# plxna4 (Plexin-A4) in Danio rerio [Q6BEA0]

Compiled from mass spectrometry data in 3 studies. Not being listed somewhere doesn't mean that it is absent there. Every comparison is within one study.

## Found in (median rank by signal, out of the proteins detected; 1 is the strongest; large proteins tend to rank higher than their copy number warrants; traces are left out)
embryo [no. 1900 of 7700 (1 study)]
larva [no. 3300 of 6000 (1 study)]
PAC2 cells [no. 3500 of 6400 (1 study)]

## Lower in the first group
zebrafish PAC2 embryonic cell line cultured cells | day 14 (stationary phase) vs day 8 (exponential phase) | 1.9-fold (n=4)
zebrafish PAC2 embryonic cell line cultured cells | day 28 (late stationary phase) vs day 4 (early exponential phase) | 2.4-fold (n=3)
zebrafish PAC2 embryonic cell line cultured cells | day 18 (early stationary phase) vs day 7 (mid-exponential phase) | 2.4-fold (n=3)